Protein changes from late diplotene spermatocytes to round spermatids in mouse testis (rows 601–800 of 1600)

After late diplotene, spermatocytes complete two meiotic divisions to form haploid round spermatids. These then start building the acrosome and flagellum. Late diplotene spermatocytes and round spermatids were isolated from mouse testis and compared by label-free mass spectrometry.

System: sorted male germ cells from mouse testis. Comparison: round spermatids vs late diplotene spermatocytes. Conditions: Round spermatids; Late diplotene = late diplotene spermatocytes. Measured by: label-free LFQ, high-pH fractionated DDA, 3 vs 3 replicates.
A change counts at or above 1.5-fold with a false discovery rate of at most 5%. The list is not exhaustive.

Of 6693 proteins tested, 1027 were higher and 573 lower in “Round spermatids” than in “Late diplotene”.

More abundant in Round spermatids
Atp11c (Phospholipid-transporting ATPase 11C) [Q9QZW0]: 3.5×, 3/3 agree; Ubl4a (Ubiquitin-like protein 4A) [P21126]: 3.5×, 3/3 agree; Homez (Homeobox and leucine zipper protein Homez) [Q80W88]: 3.5×, 3/3 agree; Cadm1 (Cell adhesion molecule 1) [Q8R5M8]: 3.5×, 3/3 agree; Blvrb (Flavin reductase (NADPH)) [Q923D2]: 3.5×, 3/3 agree; Ppfibp2 (Liprin-beta-2) [O35711]: 3.5×, 3/3 agree; Rpl31 (Large ribosomal subunit protein eL31) [P62900]: 3.5×, 3/3 agree; Dis3l (DIS3-like exonuclease 1) [Q8C0S1]: 3.4×, 3/3 agree; Wipi1 (WD repeat domain phosphoinositide-interacting protein 1) [Q8R3E3]: 3.4×, 3/3 agree; Abhd5 (1-acylglycerol-3-phosphate O-acyltransferase ABHD5) [Q9DBL9]: 3.4×, 3/3 agree; Mcm8 (DNA helicase MCM8) [Q9CWV1]: 3.4×, 3/3 agree; Utp25 (U3 small nucleolar RNA-associated protein 25 homolog) [Q8BTT6]: 3.4×, 3/3 agree; Micu1 (Calcium uptake protein 1, mitochondrial) [Q8VCX5]: 3.4×, 3/3 agree; Rnaset2b/Rnaset2a (Ribonuclease T2-B) [C0HKG6]: 3.4×, 3/3 agree; Usp16 (Ubiquitin carboxyl-terminal hydrolase 16) [Q99LG0]: 3.4×, 3/3 agree; Cfap95 (Cilia- and flagella-associated protein 95) [Q9CQC3]: 3.4×, 3/3 agree; Shcbp1 (SHC SH2 domain-binding protein 1) [Q9Z179]: 3.4×, 3/3 agree; Hsph1 (Heat shock protein 105 kDa) [Q61699]: 3.3×, 3/3 agree; Myl4 (Myosin light chain 4) [P09541]: 3.3×, 3/3 agree; Fto (Alpha-ketoglutarate-dependent dioxygenase FTO) [Q8BGW1]: 3.3×, 3/3 agree; Dnaja4 (DnaJ homolog subfamily A member 4) [Q9JMC3]: 3.3×, 3/3 agree; Tmsb4x (Thymosin beta-4) [P20065]: 3.3×, 3/3 agree; Usp25 (Ubiquitin carboxyl-terminal hydrolase 25) [P57080]: 3.3×, 3/3 agree; Dimt1 (Dimethyladenosine transferase) [Q9D0D4]: 3.3×, 3/3 agree; Mydgf (Myeloid-derived growth factor) [Q9CPT4]: 3.3×, 3/3 agree; Gpkow (G-patch domain and KOW motifs-containing protein) [Q56A08]: 3.3×, 3/3 agree; Ttc9c (Tetratricopeptide repeat protein 9C) [Q810A3]: 3.3×, 3/3 agree; Med21 (Mediator of RNA polymerase II transcription subunit 21) [Q9CQ39]: 3.3×, 3/3 agree; Ogt (UDP-N-acetylglucosamine--peptide N-acetylglucosaminyltransferase 110 kDa subunit) [Q8CGY8]: 3.3×, 3/3 agree.
Trank1 (TPR and ankyrin repeat-containing protein 1) [Q8BV79]: 3.3×, 3/3 agree; Pcna (Proliferating cell nuclear antigen) [P17918]: 3.2×, 3/3 agree; Ehd2 (EH domain-containing protein 2) [Q8BH64]: 3.2×, 3/3 agree; Agfg2 (Arf-GAP domain and FG repeat-containing protein 2) [Q80WC7]: 3.2×, 3/3 agree; Scp2 (Sterol carrier protein 2) [P32020]: 3.2×, 3/3 agree; Uri1 (Unconventional prefoldin RPB5 interactor) [Q3TLD5]: 3.2×, 3/3 agree; Rnf220 (E3 ubiquitin-protein ligase Rnf220) [Q6PDX6]: 3.2×, 3/3 agree; Psd3 (PH and SEC7 domain-containing protein 3) [Q2PFD7]: 3.2×, 3/3 agree; Gamt (Guanidinoacetate N-methyltransferase) [O35969]: 3.2×, 3/3 agree; Hpcal4 (Hippocalcin-like protein 4) [Q8BGZ1]: 3.2×, 3/3 agree; Ptgr3 (Prostaglandin reductase-3) [Q8BGC4]: 3.2×, 3/3 agree; Psat1 (Phosphoserine aminotransferase) [Q99K85]: 3.2×, 3/3 agree; Snap47 (Synaptosomal-associated protein 47) [Q8R570]: 3.2×, 3/3 agree; Gpat4 (Glycerol-3-phosphate acyltransferase 4) [Q8K2C8]: 3.2×, 3/3 agree; Dtx2 (Probable E3 ubiquitin-protein ligase DTX2) [Q8R3P2]: 3.1×, 3/3 agree; Acaa2 (3-ketoacyl-CoA thiolase, mitochondrial) [Q8BWT1]: 3.1×, 3/3 agree; Ebp (3-beta-hydroxysteroid-Delta(8),Delta(7)-isomerase) [P70245]: 3.1×, 2/2 agree; Smap1 (Stromal membrane-associated protein 1) [Q91VZ6]: 3.1×, 3/3 agree; Flot1 (Flotillin-1) [O08917]: 3.1×, 3/3 agree; Tgm2 (Protein-glutamine gamma-glutamyltransferase 2) [P21981]: 3.1×, 3/3 agree; Ankrd42 (Ankyrin repeat domain-containing protein 42) [Q3V096]: 3.1×, 3/3 agree; Usp37 (Ubiquitin carboxyl-terminal hydrolase 37) [Q8C0R0]: 3.1×, 3/3 agree; Ppfibp1 (Liprin-beta-1) [Q8C8U0]: 3.1×, 3/3 agree; Spata6 (Spermatogenesis-associated protein 6) [Q3U6K5]: 3×, 3/3 agree; Heatr3 (HEAT repeat-containing protein 3) [Q8BQM4]: 3×, 3/3 agree; Dcaf1 (DDB1- and CUL4-associated factor 1) [Q80TR8]: 3×, 3/3 agree; Cep63 (Centrosomal protein of 63 kDa) [Q3UPP8]: 3×, 3/3 agree; Cst3 (Cystatin-C) [P21460]: 3×, 3/3 agree; Dlg1 (Disks large homolog 1) [Q811D0]: 3×, 3/3 agree.
Abt1 (Activator of basal transcription 1) [Q9QYL7]: 3×, 3/3 agree; Cast (Calpastatin) [P51125]: 3×, 3/3 agree; Anxa6 (Annexin A6) [P14824]: 3×, 3/3 agree; Zbbx (Zinc finger B-box domain-containing protein 1) [Q0P5X5]: 3×, 3/3 agree; Mylk (Myosin light chain kinase, smooth muscle) [Q6PDN3]: 3×, 3/3 agree; Prdx3 (Thioredoxin-dependent peroxide reductase, mitochondrial) [P20108]: 3×, 3/3 agree; Pi4k2b (Phosphatidylinositol 4-kinase type 2-beta) [Q8CBQ5]: 3×, 3/3 agree; Map7d1 (MAP7 domain-containing protein 1) [A2AJI0]: 3×, 3/3 agree; Gstm1 (Glutathione S-transferase Mu 1) [P10649]: 3×, 3/3 agree; Frzb (Secreted frizzled-related protein 3) [P97401]: 3×, 3/3 agree; Gstm2 (Glutathione S-transferase Mu 2) [P15626]: 3×, 3/3 agree; Catsperz (Cation channel sperm-associated auxiliary subunit zeta) [Q9CQP8]: 3×, 3/3 agree; Myh11 (Myosin-11) [O08638]: 3×, 3/3 agree; Ppm1a (Protein phosphatase 1A) [P49443]: 3×, 3/3 agree; Sh3bgrl (Adapter Sh3bgrl) [Q9JJU8]: 3×, 3/3 agree; Fabp3 (Fatty acid-binding protein, heart) [P11404]: 2.9×, 3/3 agree; Specc1 (Cytospin-B) [Q5SXY1]: 2.9×, 3/3 agree; Crem (cAMP-responsive element modulator) [P27699]: 2.9×, 3/3 agree; Dnai2 (Dynein axonemal intermediate chain 2) [A2AC93]: 2.9×, 3/3 agree; Mdk (Midkine) [P12025]: 2.9×, 3/3 agree; Txlng (Gamma-taxilin) [Q8BHN1]: 2.9×, 3/3 agree; Nufip1 (FMR1-interacting protein NUFIP1) [Q9QXX8]: 2.9×, 2/2 agree; Ltv1 (Protein LTV1 homolog) [Q6NSQ7]: 2.9×, 3/3 agree; Nudcd2 (NudC domain-containing protein 2) [Q9CQ48]: 2.9×, 3/3 agree; Rpl29 (Large ribosomal subunit protein eL29) [P47915]: 2.9×, 3/3 agree; Arsa (Arylsulfatase A) [P50428]: 2.9×, 3/3 agree; Dis3l2 (DIS3-like exonuclease 2) [Q8CI75]: 2.9×, 3/3 agree; Dnajc9 (DnaJ homolog subfamily C member 9) [Q91WN1]: 2.9×, 3/3 agree; FAM120A (Constitutive coactivator of PPAR-gamma-like protein 1) [Q6A0A9]: 2.8×, 3/3 agree.
Rgs12 (Regulator of G-protein signaling 12) [Q8CGE9]: 2.8×, 3/3 agree; Pxn (Paxillin) [Q8VI36]: 2.8×, 3/3 agree; Haus7 (HAUS augmin-like complex subunit 7) [Q8BKT8]: 2.8×, 3/3 agree; Ppp1r12b (Protein phosphatase 1 regulatory subunit 12B) [Q8BG95]: 2.8×, 3/3 agree; Slc35a3 (UDP-N-acetylglucosamine transporter) [Q8R1T4]: 2.8×, 3/3 agree; Pgk2 (Phosphoglycerate kinase 2) [P09041]: 2.8×, 3/3 agree; Them6 (Protein THEM6) [Q80ZW2]: 2.8×, 3/3 agree; Gaa (Lysosomal alpha-glucosidase) [P70699]: 2.8×, 3/3 agree; Nip7 (60S ribosome subunit biogenesis protein NIP7 homolog) [Q9CXK8]: 2.8×, 3/3 agree; Pls1 (Plastin-1) [Q3V0K9]: 2.8×, 3/3 agree; Q9D1Z2 (Uncharacterized protein C11orf91 homolog): 2.8×, 3/3 agree; Cyb5a (Cytochrome b5) [P56395]: 2.8×, 3/3 agree; Cyp51a1 (Lanosterol 14-alpha demethylase) [Q8K0C4]: 2.8×, 3/3 agree.

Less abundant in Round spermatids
Trap1 (Heat shock protein 75 kDa, mitochondrial) [Q9CQN1]: 2×, 3/3 agree; Pkmyt1 (Membrane-associated tyrosine- and threonine-specific cdc2-inhibitory kinase) [Q9ESG9]: 2×, 3/3 agree; Ttc23 (Tetratricopeptide repeat protein 23) [Q8CHY7]: 2×, 2/2 agree; Rbm44 (RNA-binding protein 44) [Q3V089]: 2×, 3/3 agree; Phc3 (Polyhomeotic-like protein 3) [Q8CHP6]: 2×, 3/3 agree; Sphk2 (Sphingosine kinase 2) [Q9JIA7]: 1.9×, 3/3 agree; Tdrd5 (Tudor domain-containing protein 5) [Q5VCS6]: 1.9×, 3/3 agree; Phf21a (PHD finger protein 21A) [Q6ZPK0]: 1.9×, 3/3 agree; Dgat1 (Diacylglycerol O-acyltransferase 1) [Q9Z2A7]: 1.9×, 3/3 agree; Dcdc2 (Doublecortin domain-containing protein 2) [Q5DU00]: 1.9×, 3/3 agree; Med9 (Mediator of RNA polymerase II transcription subunit 9) [Q8VCS6]: 1.9×, 3/3 agree; Ankar (Ankyrin and armadillo repeat-containing protein) [A2RT91]: 1.9×, 3/3 agree; Pagr1a (PAXIP1-associated glutamate-rich protein 1A) [Q99L02]: 1.9×, 3/3 agree; Lrrc43 (Leucine-rich repeat-containing protein 43) [Q3V0L5]: 1.9×, 3/3 agree; Alkbh7 (Alpha-ketoglutarate-dependent dioxygenase alkB homolog 7, mitochondrial) [Q9D6Z0]: 1.9×, 3/3 agree.
Atxn7l3b (Ataxin-7-like protein 3B) [Q3UD01]: 1.9×, 3/3 agree; Dusp29 (Dual specificity phosphatase 29) [Q8BK84]: 1.9×, 3/3 agree; Ptprs (Receptor-type tyrosine-protein phosphatase S) [B0V2N1]: 1.9×, 3/3 agree; Pdzrn3 (E3 ubiquitin-protein ligase PDZRN3) [Q69ZS0]: 1.9×, 2/2 agree; Apba1 (Amyloid-beta A4 precursor protein-binding family A member 1) [B2RUJ5]: 1.9×, 3/3 agree; Tmub2 (Transmembrane and ubiquitin-like domain-containing protein 2) [Q3V209]: 1.9×, 3/3 agree; Top2a (DNA topoisomerase 2-alpha) [Q01320]: 1.9×, 3/3 agree; Ninl (Ninein-like protein) [Q6ZQ12]: 1.9×, 3/3 agree; Ppp1r35 (Protein phosphatase 1 regulatory subunit 35) [Q9D8C8]: 1.9×, 3/3 agree; Birc5 (Baculoviral IAP repeat-containing protein 5) [O70201]: 1.9×, 3/3 agree; Gnl2 (Nucleolar GTP-binding protein 2) [Q99LH1]: 1.9×, 3/3 agree; Bcl7b (B-cell CLL/lymphoma 7 protein family member B) [Q921K9]: 1.9×, 3/3 agree; Tomm6 (Mitochondrial import receptor subunit TOM6 homolog) [Q9CQN3]: 1.9×, 3/3 agree; Meikin (Meiosis-specific kinetochore protein) [Q5F2C3]: 1.9×, 3/3 agree; Rab2b (Ras-related protein Rab-2B) [P59279]: 1.9×, 3/3 agree.
Atp5mg (ATP synthase F(0) complex subunit g, mitochondrial) [Q9CPQ8]: 1.9×, 3/3 agree; Sdad1 (Protein SDA1 homolog) [Q80UZ2]: 1.9×, 3/3 agree; Tsnaxip1 (Translin-associated factor X-interacting protein 1) [Q99P25]: 1.9×, 3/3 agree; Urb1 (Nucleolar pre-ribosomal-associated protein 1) [Q571H0]: 1.9×, 3/3 agree; Grb10 (Growth factor receptor-bound protein 10) [Q60760]: 1.9×, 3/3 agree; Fam174a (Membrane protein FAM174A) [Q9D3L0]: 1.9×, 3/3 agree; Nop16 (Nucleolar protein 16) [Q9CPT5]: 1.9×, 3/3 agree; Tmem209 (Transmembrane protein 209) [Q8BRG8]: 1.9×, 3/3 agree; Btbd8 (BTB/POZ domain-containing protein 8) [D3YUB6]: 1.9×, 2/2 agree; Trappc2 (Trafficking protein particle complex subunit 2) [Q9CQP2]: 1.9×, 3/3 agree; Kif11 (Kinesin-like protein KIF11) [Q6P9P6]: 1.9×, 3/3 agree; Cenpa (Histone H3-like centromeric protein A) [O35216]: 1.9×, 3/3 agree; Lamtor2 (Ragulator complex protein LAMTOR2) [Q9JHS3]: 1.9×, 3/3 agree; Rspry1 (RING finger and SPRY domain-containing protein 1) [Q8BVR6]: 1.9×, 3/3 agree; Cep350 (Centrosome-associated protein 350) [E9Q309]: 1.8×, 3/3 agree.
Isca1 (Iron-sulfur cluster assembly 1 homolog, mitochondrial) [Q9D924]: 1.8×, 3/3 agree; Sun1 (SUN domain-containing protein 1) [Q9D666]: 1.8×, 3/3 agree; Ccp110 (Centriolar coiled-coil protein of 110 kDa) [Q7TSH4]: 1.8×, 3/3 agree; Rif1 (Telomere-associated protein RIF1) [Q6PR54]: 1.8×, 3/3 agree; Tmem38b (Trimeric intracellular cation channel type B) [Q9DAV9]: 1.8×, 3/3 agree; Meioc (Meiosis-specific coiled-coil domain-containing protein MEIOC) [A2AG06]: 1.8×, 3/3 agree; Pnpt1 (Polyribonucleotide nucleotidyltransferase 1, mitochondrial) [Q8K1R3]: 1.8×, 3/3 agree; Noct (Nocturnin) [O35710]: 1.8×, 2/2 agree; Marf1 (Meiosis regulator and mRNA stability factor 1) [Q8BJ34]: 1.8×, 3/3 agree; Sgk3 (Serine/threonine-protein kinase Sgk3) [Q9ERE3]: 1.8×, 3/3 agree; Xiap (E3 ubiquitin-protein ligase XIAP) [Q60989]: 1.8×, 3/3 agree; Nfu1 (NFU1 iron-sulfur cluster scaffold homolog, mitochondrial) [Q9QZ23]: 1.8×, 3/3 agree; Ccdc30 (Coiled-coil domain-containing protein 30) [Q8BVF4]: 1.8×, 3/3 agree; Cox17 (Cytochrome c oxidase copper chaperone) [P56394]: 1.8×, 3/3 agree; Cyct (Cytochrome c, testis-specific) [P00015]: 1.8×, 3/3 agree.
Pbk (Lymphokine-activated killer T-cell-originated protein kinase) [Q9JJ78]: 1.8×, 3/3 agree; Cyp2u1 (Cytochrome P450 2U1) [Q9CX98]: 1.8×, 3/3 agree; Mtif2 (Translation initiation factor IF-2, mitochondrial) [Q91YJ5]: 1.8×, 3/3 agree; Ttf2 (Transcription termination factor 2) [Q5NC05]: 1.8×, 3/3 agree; Gfm2 (Ribosome-releasing factor 2, mitochondrial) [Q8R2Q4]: 1.8×, 3/3 agree; Chd2 (Chromodomain-helicase-DNA-binding protein 2) [E9PZM4]: 1.8×, 3/3 agree; Kif2c (Kinesin-like protein KIF2C) [Q922S8]: 1.8×, 3/3 agree; Spata24 (Spermatogenesis-associated protein 24) [Q6P926]: 1.8×, 3/3 agree; Trim11 (E3 ubiquitin-protein ligase TRIM11) [Q99PQ2]: 1.8×, 3/3 agree; Znf668 (Zinc finger protein 668) [Q8K2R5]: 1.8×, 3/3 agree; Stk35 (Serine/threonine-protein kinase 35) [Q80ZW0]: 1.8×, 3/3 agree; Rusf1 (RUS family member 1) [Q91W34]: 1.8×, 3/3 agree; Wdr83 (WD repeat domain-containing protein 83) [Q9DAJ4]: 1.8×, 3/3 agree; Ccdc47 (PAT complex subunit CCDC47) [Q9D024]: 1.8×, 3/3 agree; Fyttd1 (UAP56-interacting factor) [Q91Z49]: 1.8×, 3/3 agree.
H1-6 (Histone H1t) [Q07133]: 1.8×, 3/3 agree; Anln (Anillin) [Q8K298]: 1.8×, 3/3 agree; Msn (Moesin) [P26041]: 1.8×, 3/3 agree; Smarca5 (SWI/SNF-related matrix-associated actin-dependent regulator of chromatin subfamily A member 5) [Q91ZW3]: 1.8×, 3/3 agree; Kiaa0753 (Protein moonraker) [Q6A000]: 1.8×, 3/3 agree; Slc47a2 (Multidrug and toxin extrusion protein 2) [Q3V050]: 1.8×, 3/3 agree; Adad2 (Adenosine deaminase domain-containing protein 2) [Q9D5P4]: 1.8×, 3/3 agree; Lemd3 (Inner nuclear membrane protein Man1) [Q9WU40]: 1.8×, 3/3 agree; Chd1 (Chromodomain-helicase-DNA-binding protein 1) [P40201]: 1.8×, 3/3 agree; Cntrl (Centriolin) [A2AL36]: 1.8×, 3/3 agree; Pwwp3a (PWWP domain-containing DNA repair factor 3A) [Q6DID5]: 1.8×, 3/3 agree; Rbm46 (Probable RNA-binding protein 46) [P86049]: 1.8×, 3/3 agree; Sgpp1 (Sphingosine-1-phosphate phosphatase 1) [Q9JI99]: 1.8×, 3/3 agree; Itgb3bp (Centromere protein R) [Q9CQ82]: 1.8×, 3/3 agree; Cep135 (Centrosomal protein of 135 kDa) [Q6P5D4]: 1.8×, 3/3 agree.
Spag5 (Sperm-associated antigen 5) [Q7TME2]: 1.8×, 3/3 agree; Lca5l (Lebercilin-like protein) [Q8C0X0]: 1.8×, 3/3 agree; Pcgf6 (Polycomb group RING finger protein 6) [Q99NA9]: 1.8×, 3/3 agree; Xrcc4 (DNA repair protein XRCC4) [Q924T3]: 1.8×, 3/3 agree; Rcor2 (REST corepressor 2) [Q8C796]: 1.8×, 3/3 agree; Wdr41 (WD repeat-containing protein 41) [Q3UDP0]: 1.8×, 3/3 agree; Cd151 (CD151 antigen) [O35566]: 1.8×, 3/3 agree; Gatb (Glutamyl-tRNA(Gln) amidotransferase subunit B, mitochondrial) [Q99JT1]: 1.8×, 3/3 agree; Henmt1 (Small RNA 2'-O-methyltransferase) [Q8CAE2]: 1.8×, 3/3 agree; Rars2 (Probable arginine--tRNA ligase, mitochondrial) [Q3U186]: 1.8×, 3/3 agree.